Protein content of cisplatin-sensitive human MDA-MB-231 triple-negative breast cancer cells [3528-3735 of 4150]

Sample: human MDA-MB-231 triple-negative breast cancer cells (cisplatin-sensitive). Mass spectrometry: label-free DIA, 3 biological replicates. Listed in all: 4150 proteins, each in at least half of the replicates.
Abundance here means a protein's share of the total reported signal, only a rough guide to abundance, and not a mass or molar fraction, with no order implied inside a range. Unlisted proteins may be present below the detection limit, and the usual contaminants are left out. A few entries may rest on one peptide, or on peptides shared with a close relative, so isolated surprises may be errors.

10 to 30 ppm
• AATF – Protein AATF
• ABCC4 – ATP-binding cassette sub-family C member 4
• ABHD12 – Lysophosphatidylserine lipase ABHD12
• ABHD4 – (Lyso)-N-acylphosphatidylethanolamine lipase
• ACVR1 – Activin receptor type-1
• AFAP1 – Actin filament-associated protein 1
• ALDH1L1 – Cytosolic 10-formyltetrahydrofolate dehydrogenase
• AMFR – E3 ubiquitin-protein ligase AMFR
• ARHGEF10L – Rho guanine nucleotide exchange factor 10-like protein
• ARRB1 – Beta-arrestin-1
• ATG2A – Autophagy-related protein 2 homolog A
• ATP2C1 – Calcium-transporting ATPase type 2C member 1
• AUP1 – Lipid droplet-regulating VLDL assembly factor AUP1
• BET1 – BET1 homolog
• BLOC1S1 – Biogenesis of lysosome-related organelles complex 1 subunit 1
• BLVRB – Flavin reductase (NADPH)
• CACNA1A – Voltage-dependent P/Q-type calcium channel subunit alpha-1A
• CAMK2G – Calcium/calmodulin-dependent protein kinase type II subunit gamma
• CCNL1 – Cyclin-L1
• CDK5 – Cyclin-dependent kinase 5
• CETN3 – Centrin-3
• CHAC2 – Glutathione-specific gamma-glutamylcyclotransferase 2
• CHD1 – Chromodomain-helicase-DNA-binding protein 1
• CHD3 – Chromodomain-helicase-DNA-binding protein 3
• CHKA – Choline kinase alpha
• CHKB – Choline/ethanolamine kinase
• CHMP2A – Charged multivesicular body protein 2a
• CHRAC1 – Chromatin accessibility complex protein 1
• CHUK – Inhibitor of nuclear factor kappa-B kinase subunit alpha
• CIRBP – Cold-inducible RNA-binding protein
• CNOT4 – CCR4-NOT transcription complex subunit 4
• CNOT7 – CCR4-NOT transcription complex subunit 7
• COG6 – Conserved oligomeric Golgi complex subunit 6
• COL6A1 – Collagen alpha-1(VI) chain
• COMMD3 – COMM domain-containing protein 3
• CORO7 – Coronin-7
• CRAT – Carnitine O-acetyltransferase
• CRYZL1 – Quinone oxidoreductase-like protein 1
• CTDP1 – RNA polymerase II subunit A C-terminal domain phosphatase
• CUL2 – Cullin-2
• DAB2IP – Disabled homolog 2-interacting protein
• DCTN3 – Dynactin subunit 3
• DCUN1D5 – DCN1-like protein 5
• DDX51 – ATP-dependent RNA helicase DDX51
• DDX55 – ATP-dependent RNA helicase DDX55
• DNAJA3 – DnaJ homolog subfamily A member 3, mitochondrial
• DNAJC21 – DnaJ homolog subfamily C member 21
• DNAJC5 – DnaJ homolog subfamily C member 5
• DPH1 – 2-(3-amino-3-carboxypropyl)histidine synthase subunit 1
• DPM3 – Dolichol-phosphate mannosyltransferase subunit 3
• DTD1 – D-aminoacyl-tRNA deacylase 1
• DYM – Dymeclin
• ECE1 – Endothelin-converting enzyme 1
• ECT2 – Protein ECT2
• EFEMP2 – EGF-containing fibulin-like extracellular matrix protein 2
• EHMT2 – Histone-lysine N-methyltransferase EHMT2
• ELAVL2 – ELAV-like protein 2
• ERBIN – Erbin
• ESF1 – ESF1 homolog
• FAM177A1 – Protein FAM177A1
• FBXL15 – F-box/LRR-repeat protein 15
• FBXO21 – F-box only protein 21
• FBXO28 – F-box only protein 28
• FBXO4 – F-box only protein 4
• FBXO45 – F-box/SPRY domain-containing protein 1
• FECH – Ferrochelatase, mitochondrial
• FMR1 – Fragile X messenger ribonucleoprotein 1
• FTO – Alpha-ketoglutarate-dependent dioxygenase FTO
• GCC1 – GRIP and coiled-coil domain-containing protein 1
• GDA – Guanine deaminase
• GET1 – Guided entry of tail-anchored proteins factor 1
• GFUS – GDP-L-fucose synthase
• GOLIM4 – Golgi integral membrane protein 4
• GPAT4 – Glycerol-3-phosphate acyltransferase 4
• GTF2E2 – Transcription initiation factor IIE subunit beta
• HBS1L – HBS1-like protein
• HDAC4 – Histone deacetylase 4
• HDHD2 – Haloacid dehalogenase-like hydrolase domain-containing protein 2
• HMMR – Hyaluronan mediated motility receptor
• HS2ST1 – Heparan sulfate 2-O-sulfotransferase 1
• IFITM1/IFITM3/IFITM2 – Interferon-induced transmembrane protein 1
• IMPACT – Protein IMPACT
• IRF2BP1 – Interferon regulatory factor 2-binding protein 1
• IRS1 – Insulin receptor substrate 1
• ISCA1 – Iron-sulfur cluster assembly 1 homolog, mitochondrial
• JUN – Transcription factor Jun
• KAT7 – Histone acetyltransferase KAT7
• KHDC4 – KH homology domain-containing protein 4
• KIF20A – Kinesin-like protein KIF20A
• KNSTRN – Small kinetochore-associated protein
• LAMTOR5 – Ragulator complex protein LAMTOR5
• LDB3 – LIM domain-binding protein 3
• LIAS – Lipoyl synthase, mitochondrial
• LIMK1 – LIM domain kinase 1
• LIN9 – Protein lin-9 homolog
• LRRC57 – Leucine-rich repeat-containing protein 57
• LSM14B – Protein LSM14 homolog B
• MAGED1 – Melanoma-associated antigen D1
• MAPKAPK2 – MAP kinase-activated protein kinase 2
• MCCC2 – Methylcrotonoyl-CoA carboxylase beta chain, mitochondrial
• MEA1 – Male-enhanced antigen 1
• MED12 – Mediator of RNA polymerase II transcription subunit 12
• MED14 – Mediator of RNA polymerase II transcription subunit 14
• MICU1 – Calcium uptake protein 1, mitochondrial
• MINDY1 – Ubiquitin carboxyl-terminal hydrolase MINDY-1
• MINK1 – Misshapen-like kinase 1
• MIPEP – Mitochondrial intermediate peptidase
• MKLN1 – Muskelin
• MORF4L1 – Mortality factor 4-like protein 1
• MOSPD2 – Motile sperm domain-containing protein 2
• MRPS22 – Small ribosomal subunit protein mS22
• NCOR1 – Nuclear receptor corepressor 1
• NCSTN – Nicastrin
• NELFCD – Negative elongation factor C/D
• NFIX – Nuclear factor 1 X-type
• NOC3L – Nucleolar complex protein 3 homolog
• NOSIP – Nitric oxide synthase-interacting protein
• OARD1 – ADP-ribose glycohydrolase OARD1
• OS9 – Protein OS-9
• PANK2 – Pantothenate kinase 2, mitochondrial
• PANK4 – 4'-phosphopantetheine phosphatase
• PAXBP1 – PAX3- and PAX7-binding protein 1
• PCF11 – Pre-mRNA cleavage complex 2 protein Pcf11
• PCNT – Pericentrin
• PDZD8 – PDZ domain-containing protein 8
• PHLDA3 – Pleckstrin homology-like domain family A member 3
• PHPT1 – 14 kDa phosphohistidine phosphatase
• PITPNM1 – Membrane-associated phosphatidylinositol transfer protein 1
• PLEKHF1 – Pleckstrin homology domain-containing family F member 1
• POLR2J/POLR2J2/POLR2J3 – DNA-directed RNA polymerase II subunit RPB11-a
• PPP1R13L – RelA-associated inhibitor
• PPT1 – Palmitoyl-protein thioesterase 1
• PTPN6 – Tyrosine-protein phosphatase non-receptor type 6
• PTRH2 – Peptidyl-tRNA hydrolase 2, mitochondrial
• PXK – PX domain-containing protein kinase-like protein
• RAB11FIP1 – Rab11 family-interacting protein 1
• RAB3GAP1 – Rab3 GTPase-activating protein catalytic subunit
• RAB3IP – Rab-3A-interacting protein
• RAB4B – Ras-related protein Rab-4B
• RARS2 – Probable arginine--tRNA ligase, mitochondrial
• RASA3 – Ras GTPase-activating protein 3
• RBM12B – RNA-binding protein 12B
• RCOR1 – REST corepressor 1
• REL – Proto-oncogene c-Rel
• RFX1 – MHC class II regulatory factor RFX1
• RHOD – Rho-related GTP-binding protein RhoD
• RIPOR1 – Rho family-interacting cell polarization regulator 1
• RMC1 – Regulator of MON1-CCZ1 complex
• RNF220 – E3 ubiquitin-protein ligase RNF220
• RNMT – mRNA cap guanine-N(7) methyltransferase
• RPP14 – Ribonuclease P protein subunit p14
• RXRB – Retinoic acid receptor RXR-beta
• RYBP – RING1 and YY1-binding protein
• SAMD1 – Sterile alpha motif domain-containing protein 1
• SARDH – Sarcosine dehydrogenase, mitochondrial
• SEC14L1 – SEC14-like protein 1
• SELENOK – Selenoprotein K
• SERINC1 – Serine incorporator 1
• SETD7 – Histone-lysine N-methyltransferase SETD7
• SHC1 – SHC-transforming protein 1
• SHOC2 – Leucine-rich repeat protein SHOC-2
• SKIC3 – Superkiller complex protein 3
• SMG6 – Telomerase-binding protein EST1A
• SMG8 – Nonsense-mediated mRNA decay factor SMG8
• SMG9 – Nonsense-mediated mRNA decay factor SMG9
• SMTN – Smoothelin
• SNX15 – Sorting nexin-15
• SORBS1 – Sorbin and SH3 domain-containing protein 1
• SRCAP – Helicase SRCAP
• STAC2 – SH3 and cysteine-rich domain-containing protein 2
• STAG2 – Cohesin subunit SA-2
• STAT6 – Signal transducer and activator of transcription 6
• STN1 – CST complex subunit STN1
• SUGP1 – SURP and G-patch domain-containing protein 1
• SUPT7L – STAGA complex 65 subunit gamma
• TAB1 – TGF-beta-activated kinase 1 and MAP3K7-binding protein 1
• TAP1 – Antigen peptide transporter 1
• TARS2 – Threonine--tRNA ligase, mitochondrial
• TATDN1 – Deoxyribonuclease TATDN1
• TBC1D23 – TBC1 domain family member 23
• TBC1D25 – TBC1 domain family member 25
• TBC1D8B – TBC1 domain family member 8B
• THOC7 – THO complex subunit 7
• TIMP2 – Metalloproteinase inhibitor 2
• TK1 – Thymidine kinase, cytosolic
• TM9SF1 – Transmembrane 9 superfamily member 1
• TMEM59 – Transmembrane protein 59
• TMEM65 – Transmembrane protein 65
• TMEM79 – Transmembrane protein 79
• TMLHE – Trimethyllysine dioxygenase, mitochondrial
• TOX4 – TOX high mobility group box family member 4
• TRIM3 – Tripartite motif-containing protein 3
• TSEN34 – tRNA-splicing endonuclease subunit Sen34
• TSPAN14 – Tetraspanin-14
• UBR1 – E3 ubiquitin-protein ligase UBR1
• UBTD2/UBTD1 – Ubiquitin domain-containing protein 2
• UPP1 – Uridine phosphorylase 1
• USP12/USP46 – Ubiquitin carboxyl-terminal hydrolase 12
• UTP23 – rRNA-processing protein UTP23 homolog
• VANGL1 – Vang-like protein 1
• VPS33B – Vacuolar protein sorting-associated protein 33B
• WDR44 – WD repeat-containing protein 44
• WDR47 – WD repeat-containing protein 47
• XXYLT1 – Xyloside xylosyltransferase 1
• ZFAND3 – AN1-type zinc finger protein 3
• ZHX2 – Zinc fingers and homeoboxes protein 2
• ZNF622 – Cytoplasmic 60S subunit biogenesis factor ZNF622
• ZWILCH – Protein zwilch homolog